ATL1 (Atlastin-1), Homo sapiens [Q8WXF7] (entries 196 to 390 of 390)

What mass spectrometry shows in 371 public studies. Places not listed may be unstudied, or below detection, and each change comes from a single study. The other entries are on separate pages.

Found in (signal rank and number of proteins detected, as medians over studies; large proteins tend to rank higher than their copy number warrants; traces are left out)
kidney tubular epithelial cells [#5200 of 9200 (1 study)]
thoracic aorta [#4500 of 6800 (1 study)]
tumor [#4300 of 6200 (1 study)]
SU.86.86 cells [#4900 of 7900 (1 study)]
A549 cells [#4900 of 7700 (8 studies, middle half 4100 to 5700)]
pancreatic islets [#4700 of 6900 (1 study)]
adrenal gland [#4700 of 6900 (2 studies, 4400 to 5000)]
Huh7 cells [#5500 of 9500 (2 studies, 4800 to 6100)]
pericytes [#4500 of 6500 (1 study)]
Ewing sarcoma cells [#4800 of 7300 (1 study)]
retinal pigment epithelium [#4800 of 7100 (1 study)]
skin organoid epidermis [#4800 of 7100 (1 study)]
NCI-H2030 cells [#5100 of 7900 (1 study)]
MDA-MB-468 cells [#6100 of 11000 (1 study)]
ovarian tumor [#5500 of 8900 (1 study)]
iPSC-derived retinal pigment epithelium [#5100 of 7600 (1 study)]
BT-20 cells [#5300 of 8100 (1 study)]
T-REx-293 cells [#5600 of 8900 (1 study)]
leukemic stem/progenitor cells [#5300 of 7800 (1 study)]
KYSE-270 cells [#5500 of 8300 (1 study)]
colorectal tumor [#6200 of 10000 (1 study)]
SK-MEL-2 cells [#5600 of 8000 (1 study)]
lymphoma cell lines [#6200 of 9100 (1 study)]
LS180 cells [#7000 of 11000 (1 study)]

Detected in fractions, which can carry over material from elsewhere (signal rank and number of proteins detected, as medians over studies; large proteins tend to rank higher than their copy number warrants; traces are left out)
HEK293T cells, REEP5-positive ER membrane vesicles [#200 of 3700 (1 study)]
cerebral cortex, synaptoneurosomes [#280 of 5400 (1 study)]
angular gyrus, Sarkosyl-soluble fraction [#310 of 4000 (1 study)]
frontal cortex, extracellular matrix [#150 of 900 (1 study)]
iPSC-derived cortical neurons, insoluble fraction [#300 of 3200 (1 study)]
middle frontal gyrus, membranes [#220 of 1700 (1 study)]
spinal cord, synaptoneurosomes [#440 of 5500 (1 study)]
fetal cortex cerebroids, insoluble extracellular matrix fraction [#330 of 2500 (1 study)]
cerebral cortex, synaptosomes [#200 of 840 (1 study)]
cerebral cortex, insoluble fraction [#240 of 1200 (1 study)]
brain white matter, myelin [#500 of 4600 (1 study)]
NB-EBC1 cells, plasma membrane [#560 of 5000 (1 study)]
frontal cortex, sarkosyl-insoluble fraction [#380 of 2100 (1 study)]
brain, sarkosyl-insoluble fraction [#460 of 2500 (1 study)]
HEK293T cells, microsomes [#740 of 6400 (1 study)]
NBL-S cells, plasma membrane [#680 of 4800 (1 study)]
neuroblastoma xenograft, plasma membrane [#690 of 4300 (1 study)]
brain microvessels, microvessels [#470 of 1600 (1 study)]
angular gyrus, sarkosyl-insoluble fraction [#1100 of 7500 (1 study)]
cerebral cortex, microvessels [#1000 of 6100 (1 study)]
Kelly cells, plasma membrane [#810 of 3400 (1 study)]
SH-SY5Y cells, plasma membrane [#1100 of 4600 (1 study)]
retina, RIPA buffer extract [#1100 of 4600 (1 study)]
SK-N-BE(2)-C cells, plasma membrane [#1300 of 4900 (1 study)]
MDA-MB-231 cells, membranes [#1200 of 4300 (1 study)]
fibroblasts, organelles [#1800 of 6700 (1 study)]
fibroblasts, organelles (Homo sapiens with Murine respirovirus) [#1900 of 6700 (1 study)]

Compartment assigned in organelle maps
endoplasmic reticulum [MRC-5 cells, fibroblasts, HEK293 cells]
Golgi apparatus, including endosome and lysosome [NCI-H322 cells, U251 cells]

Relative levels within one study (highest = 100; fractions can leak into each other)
central nervous system cancer cell lines 100, bone cancer cell lines 75, prostate cancer cell lines 51, pleura cancer cell lines 51, down to haematopoietic and lymphoid cancer cell lines 17
HCC1187 cells 100, HCC70 cells 92, BT-549 cells 59, HCC1937 cells 31, down to LCC2 cells 18
SUM149PT cells 100, HCC38 cells 94, MDA-MB-157 cells 91, HCC1143 cells 72, down to T47D cells 22
BT-549 cells 100, MDA-MB-231 cells 87, HCC1599 cells 52, HCC1937 cells 43, down to MDA-MB-453 cells 27
hepatic stellate cells 100, hepatocytes 37, liver sinusoidal endothelial cells 6
BE-13 cells 100, CCRF-HSB-2 cells 78, PEER cells 71, CCRF-CEM cells 70, down to HPB-ALL cells 5
COR-L24 cells 100, TT cells 15, SU.86.86 cells 11, KYSE-270 cells 8
U2OS cells 100, HEK293T cells 38, HCT116 cells 18, RPE1 cells 7
SNU-387 cells 100, PLC/PRF/5 cells 98, SNU-182 cells 85, HepG2 cells 83, down to Huh7 cells 43
SNU-387 cells 100, PLC/PRF/5 cells 98, SNU-182 cells 86, HepG2 cells 84, down to Huh7 cells 44
fractions of neural stem cells: cytosol 100, whole 89, nucleus 37
fractions of HEK293T cells: REEP5-positive ER membrane vesicles 100, microsomes 24, whole 12

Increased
human 22Rv1 prostate cancer cells vs human RWPE-1 benign prostate epithelial cells; 22Rv1 prostate cancer cells vs benign RWPE-1 cells, both in MEM: quantified only in 22Rv1 (n=3)
human A431 epidermoid carcinoma cells; gefitinib (48 h) vs untreated, both with control siRNA: 1.6-fold (n=3)
human A549 lung adenocarcinoma cells; bleomycin (60 ug/mL, 72 h) vs DMSO control: 1.8-fold (n=5)
human A673 Ewing sarcoma cells; 3D culture vs 2D adherent culture, control shGFP cells: 1.3-fold (n=3)
human cerebral organoids derived from stem cells; day 43 vs day 0 of differentiation: 1.5-fold (n=4)
human cerebral organoids derived from stem cells; day 70 vs day 0 of differentiation: 2-fold (n=4)
human cerebral organoids derived from stem cells; day 120 vs day 0 of differentiation: 2.2-fold (n=4)
differentiated epithelial cells of human colon organoids grown in vitro vs stem cells of human colon organoids grown in vitro; differentiated cells vs stem cells: 1.6-fold (n=3)
10-week cortical organoids differentiated from human induced pluripotent stem cells vs human induced pluripotent stem cells (UCLiOO017-A-1 line); cortical organoids (IDMA medium) vs undifferentiated iPSCs: 15-fold (n=3)
10-week cortical organoids differentiated from human induced pluripotent stem cells vs human induced pluripotent stem cells (UCLiOO017-A-1 line); cortical organoids (BrainPhys medium) vs undifferentiated iPSCs: 17-fold (n=3)
cultured human cells (FamB set); Torin plus ATR inhibitor vs Torin alone: 1.3-fold (n=4)
cultured human cells; STM METTL3 inhibitor vs DMSO: 1.4-fold (n=4)
human neural stem cells differentiated in culture for 14 days vs human neural stem cells in culture; 14 days of differentiation (PBS) vs undifferentiated: 1.6-fold (n=3)
human neocortex-derived neuroepithelial stem cell cultures; 30 days of differentiation vs undifferentiated stem cells: 1.8-fold (n=3)
human neocortex-derived neuroepithelial stem cell cultures; 60 days of differentiation vs undifferentiated stem cells: 2.7-fold (n=3)
human neocortex-derived neuroepithelial stem cell cultures; 90 days of differentiation vs undifferentiated stem cells: 2.6-fold (n=3)
human neocortex-derived neuroepithelial stem cell cultures; 120 days of differentiation vs undifferentiated stem cells: 2.9-fold (n=2)
human EW-3 Ewing sarcoma cells with doxycycline-inducible EWSR1-ERG shRNA; doxycycline-induced EWSR1-ERG knockdown vs untreated: 2.1-fold (n=3)
human GSC456 glioblastoma stem cells; YRDC knockdown vs control knockdown, both in high threonine medium: 2-fold (n=4)
human HEK293 cells; SDHA knockout vs control: 1.6-fold (n=3)
mitoplasts from human HEK293 cells; ATPAF1, ATPAF2 and FMC1 triple knockout vs wild type: 1.8-fold (n=2)
human HEK293T cells; chronic heat stress 39 °C for 4 days vs 37 °C, Hsp90α knockout: 1.7-fold (n=3)
human Hs578T breast cancer cells; CD44 siRNA knockdown vs control: 1.3-fold (n=3)
human IMR90 lung fibroblasts; replicative senescence vs proliferative: 1.5-fold (n=4)
human hiPSC-derived Ngn2-induced neurons vs human hiPSCs; Ngn2-induced neurons (18 days) vs hiPSCs: 17-fold (n=2)
H9 human embryonic stem cells differentiating into induced neurons by NGN2 induction; day 4 vs day 0 of neuronal differentiation: 1.5-fold (n=2)
H9 human embryonic stem cells differentiating into induced neurons by NGN2 induction; day 6 vs day 0 of neuronal differentiation: 3.2-fold (n=2)
H9 human embryonic stem cells differentiating into induced neurons by NGN2 induction; day 8 vs day 0 of neuronal differentiation: 5.4-fold (n=2)
H9 human embryonic stem cells differentiating into induced neurons by NGN2 induction; day 10 vs day 0 of neuronal differentiation: 7.5-fold (n=2); this study has 2 more such comparisons
human iPSC-derived NGN2-induced glial-free excitatory neurons (igNeurons) differentiated from iPSCs; 9 days of differentiation vs undifferentiated iPSCs: quantified only in Day 9 (n=3)
human iPSC-derived NGN2-induced glial-free excitatory neurons (igNeurons) differentiated from iPSCs; day 40 neurons vs undifferentiated iPSCs: quantified only in Day 40 (n=3)
human H9 embryonic stem cell-derived induced neurons at day 20 of differentiation; ATG12 knockout vs wild type: 1.5-fold (n=4)
human iPSC-derived cells carrying doxycycline-inducible NGN2, cultured feeder-free; day 7 of neuronal induction vs undifferentiated iPSCs: 20-fold (n=3)
human iPSC-derived cells carrying doxycycline-inducible NGN2, cultured feeder-free; day 14 of neuronal induction vs undifferentiated iPSCs: 26-fold (n=3)
small extracellular vesicles from the supernatant of human iPSC-derived astrocytes; TNFα and IL-1β stimulation (14 days) vs unstimulated: 2.2-fold (n=5)
human induced pluripotent stem cells differentiated into keratinocytes in culture; day 17 of differentiation vs day 0: 1.6-fold (n=5)
human induced pluripotent stem cells differentiated into keratinocytes in culture; passage 0 vs day 17 of differentiation: 2-fold (n=5)
human KOLF2.1J iPSCs differentiated into neurons in culture; day 3 of neuronal differentiation vs undifferentiated iPSCs: 4.5-fold (n=5)
human KOLF2.1J iPSCs differentiated into neurons in culture; day 7 of neuronal differentiation vs undifferentiated iPSCs: 20-fold (n=5)
human KOLF2.1J iPSCs differentiated into neurons in culture; day 10 of neuronal differentiation vs undifferentiated iPSCs: 23-fold (n=5)
human KOLF2.1J iPSCs differentiated into neurons in culture; day 14 of neuronal differentiation vs undifferentiated iPSCs: 28-fold (n=5); this study has 2 more such comparisons
human NGN3-inducible iPSC-derived neurons (NGN3m line) differentiated in culture; day 5 vs day 0 of doxycycline-induced NGN3 differentiation: quantified only in Day 5 (n=3)
human NGN3-inducible iPSC-derived neurons (NGN3m line) differentiated in culture; day 5 vs day 3 of doxycycline-induced NGN3 differentiation: 4.1-fold (n=3)
human jejunal enteroids derived from adult stem cells; apical-out suspension culture vs Matrigel culture, both in differentiation medium for 6 days: 17-fold (n=4)
human LUHMES cells differentiated towards neurons in culture; day 15 of differentiation vs day 0, wild type: 15-fold (n=3)
membrane proteins from human lung adenocarcinoma cell lines; CL1-5 cell line vs CL1-0 cell line: 1.8-fold (n=3)
early-stage non-small cell lung cancer tumours; large cell neuroendocrine carcinoma vs adenocarcinoma: 1.4-fold (n=10)
human MDA-MB-231 breast cancer cells; CD44 siRNA knockdown vs control: 1.3-fold (n=3)
human MDA-MB-231 breast cancer cells; palbociclib (7 days) vs DMSO, in serum-containing medium: 3.3-fold (n=2)
human MDA-MB-231 breast cancer cells; palbociclib (7 days) vs DMSO, serum-free medium for the last 24 h: 2.7-fold (n=3)
human MDA-MB-231 triple-negative breast cancer cells; radioresistant vs parental (radiosensitive): quantified only in radioresistant (n=3)
human MEL202 uveal melanoma cells with SF3B1 R625G mutation; talazoparib (50 nM, 48 h) vs DMSO: 1.3-fold (n=3)
human iPSC-derived patterned motor neurons; differentiation time point 10 vs time point 1: 8.3-fold (n=2)
monocyte-derived myeloid cells from healthy human blood donors; CAF-induced MDSC vs immature dendritic cells: 1.8-fold (n=3)
neural progenitor cells differentiated from human induced pluripotent stem cells vs human induced pluripotent stem cells; neural progenitor cells vs pluripotent stem cells: 2.6-fold (n=6)
human PANC-1 pancreatic carcinoma cells; vvDD-IL2 vaccinia virus infection vs mock: 1.3-fold (n=4)
human PANC-1 pancreatic cancer cells; RMC-7977 (168 h) vs DMSO: 1.7-fold (n=3)
human PC3 prostate cancer cells vs human RWPE-1 benign prostate epithelial cells; PC3 prostate cancer cells vs benign RWPE-1 cells, both in MEM: quantified only in PC3 (n=3)
human ReNcell neural stem cells differentiated into neurons; day 8 vs day 0 of neuronal induction, 2D culture: 2.6-fold (n=2)
human ReNcell neural stem cells differentiated into neurons; day 18 vs day 0 of neuronal induction, 2D culture: 2.6-fold (n=2)
human ReNcell neural stem cells differentiated into neurons; day 3 vs day 0 of neuronal induction, 3D culture: 1.8-fold (n=2)
human ReNcell neural stem cells differentiated into neurons; day 8 vs day 0 of neuronal induction, 3D culture: 2.4-fold (n=2)
human ReNcell neural stem cells differentiated into neurons; day 18 vs day 0 of neuronal induction, 3D culture: 2.9-fold (n=2)
human SEM B-cell acute lymphoblastic leukemia cells carrying an auxin-inducible degron on CTCF; CTCF degradation by IAA (48 h) vs untreated: 1.5-fold (n=3)
human SH-SY5Y neuroblastoma cells; retinoic acid (7 days) vs vehicle: 1.7-fold (n=3)
human SH-SY5Y neuroblastoma cells; differentiated vs undifferentiated, wild type: 2.8-fold (n=3)
human SH-SY5Y neuroblastoma cells; FT671 vs DMSO, undifferentiated: 2-fold (n=3)
human SH-SY5Y neuroblastoma cells; retinoic acid in 10% FBS for 6 days vs undifferentiated: 2-fold (n=3)
human SH-SY5Y neuroblastoma cells; retinoic acid then retinoic acid plus TPA in 10% FBS for 6 days vs undifferentiated: 1.9-fold (n=3)
human SH-SY5Y neuroblastoma cells; differentiation for 10 days vs undifferentiated, wild type: 2-fold (n=3)
human SK-MEL-2 melanoma cells; CDS2 knockout vs control sgRNA: 1.6-fold (n=4)
patient-derived SU-DIPGXIII diffuse midline glioma cells; FB23-2 (8 µM, 24 h) vs DMSO: 2.5-fold (n=3)
human SW1222 colorectal cancer cells; hypoxia vs normoxia, both at pH 7.4: 2.3-fold (n=3)
human SW1222 colorectal cancer cells; hypoxia vs normoxia, both at pH 6.4: 1.6-fold (n=3)
intact dorsal forebrain-enriched telencephalic organoids grown from human H9 embryonic stem cells; day 60 vs day 40: 1.3-fold (n=3)
intact dorsal forebrain-enriched telencephalic organoids grown from human H9 embryonic stem cells; day 90 vs day 60: 1.4-fold (n=3)
PMA-differentiated human THP-1 macrophages; MVA infection (12 h) vs mock-infected (12 h): 1.6-fold (n=2)
PMA-differentiated human THP-1 macrophages; MVA infection with cytosine arabinoside (12 h) vs mock-infected (12 h): 1.7-fold (n=2)
human U-2 OS osteosarcoma cells; IFN-γ (24 h) vs untreated control at 24 h: 3.3-fold (n=3)

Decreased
large extracellular vesicles isolated from blood plasma of healthy adults; 7 days storage vs immediate processing, citrate tube: quantified only in Citrate 0 d (n=3)
cultured human cells (FamC set); Torin vs DMSO: 1.4-fold (n=4)
cultured human cells; FBL knockdown vs scrambled control, 96 h: 1.5-fold (n=3)
adipocytes differentiated in culture from stromal vascular fraction cells of human subcutaneous adipose tissue; rosiglitazone vs solvent control: 2-fold (n=7)
embryoid bodies differentiated from human HS980 embryonic stem cells vs human HS980 embryonic stem cells; embryoid body differentiation vs undifferentiated stem cells: 1.5-fold (n=3)
laser-microdissected epithelial cells from human fallopian tube lesions and high-grade serous carcinoma; invasive carcinoma vs FOXJ1-negative epithelium: 1.8-fold (n=6)
frontal cortex tissue homogenates from human donors; cerebral amyloid angiopathy vs non-demented controls (Braak 0-3): 2.4-fold (n=5)
human HCT116 colorectal cancer cells; BRG1 knockout after 8 months vs early time point: 1.3-fold (n=2)
induced hepatocytes differentiated from human iPSCs in culture vs human induced pluripotent stem cells; induced hepatocytes vs iPSCs, both control: quantified only in iPSC control (n=5)
human induced pluripotent stem cells 201B7 vs human dermal fibroblasts HDF1388 in culture; iPSC 201B7 vs parental dermal fibroblasts: 1.7-fold (n=3)
fresh-frozen tumour tissue from patients with liver or bile duct cancers; hepatocellular carcinoma vs intrahepatic cholangiocarcinoma on normal liver: 3.2-fold (n=6)
primary human monocyte-derived macrophages differentiated in vitro from blood CD14+ monocytes; M2a (M-CSF, then IL-4 and IL-13) vs M1 (GM-CSF, then LPS and IFN-γ): quantified only in M1 (n=4)
human PANC-1 pancreatic cancer cells; PRLX-93936 (500 nM, 10 h) vs DMSO: 2.8-fold (n=3)
in vitro differentiated human SGBS adipocytes; 10 µM TBBPS vs DMSO (8 days): 1.7-fold (n=4)
in vitro differentiated human SGBS adipocytes; 10 µM TCBPS vs DMSO (8 days): 1.6-fold (n=4)
human U-2 OS osteosarcoma cells; CPSF6 knockdown vs non-silencing control, both at 32 °C: quantified only in control 32 °C (n=4)

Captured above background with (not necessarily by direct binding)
His-tag pull-downs from cultured human cells; His-VAPA pull-down vs His-GFP alone: quantified only in VAPA bait (n=4)
streptavidin pull-downs from ER membrane fractions of human HEK293T cells treated with oleic acid; TurboID-TMEM120A vs TurboID-NES: 12-fold (n=3)
BioID proximity-labelled proteins from human T-REx HEK293 cells; NS4A BioID vs negative control: 10-fold (n=4)
BioID proximity-labelled proteins from human T-REx HEK293 cells; NS4B BioID vs negative control: 5-fold (n=4)

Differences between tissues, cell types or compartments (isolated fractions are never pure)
extracellular vesicles isolated by density gradient from postmortem brain tissue of individuals with Alzheimer's disease; density fraction 4 (endo-lysosomal-enriched EVs) vs fraction 1 (plasma membrane-enriched EVs): 3.7-fold higher (n=8)
extracellular vesicles isolated by density gradient from postmortem brain tissue of individuals with Alzheimer's disease; density fraction 8 vs fraction 1: 3.1-fold higher (n=5)
Homo sapiens CD4+ T cells; membrane/organelle fraction vs cytosol, resting cells: 3.2-fold higher (n=3)
cortical brain tissue of healthy adult humans; isolated cerebral vessels vs bulk cortical tissue: 2.6-fold lower (n=4)
Homo sapiens; fibroblasts vs iPSCs: 1.4-fold higher (n=3)
human HEK293T cells expressing cleavable epitope-tagged REEP5; microsomes vs cell lysate: 1.9-fold higher (n=3)
human HEK293T cells expressing cleavable epitope-tagged SEC61b; microsomes vs cell lysate: 2.1-fold higher (n=3)
Homo sapiens; liver sinusoidal endothelial cells vs hepatocytes: 6-fold lower (n=3)
human neural stem cells; nucleus vs whole cell input: 2.4-fold lower (n=4)
human neural stem cells; nucleus vs cytosol: 2.6-fold lower (n=4)
Homo sapiens; hSYN1::dTomato+ neurons vs SOX2::EGFP+ progenitors at day 40: 2.1-fold higher (n=3)
Homo sapiens; hSYN1::dTomato+ neurons vs SOX2::EGFP+ progenitors at day 60: 1.9-fold higher (n=3)
Homo sapiens; hSYN1::dTomato+ neurons vs SOX2::EGFP+ progenitors at day 90: 1.7-fold higher (n=3)
Homo sapiens; hSYN1::dTomato+ neurons vs SOX2::EGFP+ progenitors at day 120: 1.8-fold higher (n=3)
Homo sapiens prefrontal cortex; large EVs vs small EVs, both from non-demented controls: 4.8-fold lower (n=3, technical repeats)

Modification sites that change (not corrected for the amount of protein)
K379 acetylation (Q8WXF7): human HAP1 cells; HDAC3 knockout with catalytically inactive HDAC3 vs wild type: 1.5-fold lower (n=3)
S10 phosphorylation (Q8WXF7): human ACHN kidney cancer cells with RICTOR shRNA vs human ACHN kidney cancer cells with scrambled shRNA; RICTOR shRNA vs scrambled shRNA, both not irradiated: 6.4-fold lower (n=4)
S10 phosphorylation (Q8WXF7): human ACHN kidney cancer cells with RICTOR shRNA vs human ACHN kidney cancer cells with scrambled shRNA; RICTOR shRNA vs scrambled shRNA, both after ionizing irradiation: 3.5-fold lower (n=4)
S10 phosphorylation (Q8WXF7): human BL-2 Burkitt lymphoma cells; 30 min anti-IgM stimulation vs unstimulated, both with DMSO solvent: 1.9-fold higher (n=2)
S10 phosphorylation (Q8WXF7): washed blood platelets from healthy adult volunteers; CRP-XL (10 µg/ml, 5 min) vs resting: 1.8-fold higher (n=5)
S10 phosphorylation (Q8WXF7): human cardiac myocytes (HCM) in culture; 10% serum (10 min) vs untreated: 1.8-fold higher (n=4)
S10 phosphorylation (Q8WXF7): human PANC-1 pancreatic carcinoma cells; vvDD-IL2 vaccinia virus infection vs mock: 1.6-fold higher (n=4)
S10 phosphorylation (Q8WXF7): differentiated human SGBS adipocytes at day 12; 2 µM rosiglitazone vs solvent control: 9.2-fold lower (n=4)
S10 phosphorylation (Q8WXF7): differentiated human SGBS adipocytes at day 12 vs human SGBS preadipocytes; differentiated adipocytes (solvent) vs preadipocytes: 4.4-fold higher (n=4)
S10 phosphorylation (Q8WXF7): human SH-SY5Y neuroblastoma cells stably expressing TrkB; trametinib pretreatment vs no inhibitor, both stimulated with BDNF for 45 min: 2-fold lower (n=3)
S10 phosphorylation (Q8WXF7): human SH-SY5Y neuroblastoma cells stably expressing TrkB; trametinib plus gefitinib pretreatment vs no inhibitor, both stimulated with BDNF for 45 min: 1.9-fold lower (n=3)
S10 phosphorylation (Q8WXF7): human skin-derived mast cells cultured from skin; SCF (8 min) vs untreated: 5.4-fold higher (n=3)
S10 phosphorylation (Q8WXF7): human pluripotent stem cells differentiating into cerebral organoids; 4 days vs 0 min of differentiation: 2.3-fold higher (n=4)
S10 phosphorylation (Q8WXF7): human pluripotent stem cells differentiating into cerebral organoids; 8 days vs 0 min of differentiation: 4.2-fold higher (n=4)
S10 phosphorylation (Q8WXF7): human SW837 colorectal cancer cells; MRTX1257 (24 h) vs DMSO: 1.3-fold higher (n=4)
S10 phosphorylation (Q8WXF7): human SW837 colorectal cancer cells; MRTX1257 (72 h) vs DMSO: 1.7-fold higher (n=4)